**Zinc-type alcohol dehydrogenase-like protein C1198.01 (BV898_09627), Hypsibius exemplaris [A0A1W0WM98]**

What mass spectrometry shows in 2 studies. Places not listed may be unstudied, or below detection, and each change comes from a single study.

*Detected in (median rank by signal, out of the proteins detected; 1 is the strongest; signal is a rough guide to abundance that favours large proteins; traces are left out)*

whole organism	rank 440 of 2700 (1 study)
whole body	rank 520 of 2000 (1 study)

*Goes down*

500 Gy gamma irradiation with 18 h recovery vs untreated [whole adult Hypsibius exemplaris tardigrades]: 1.9× (n=3)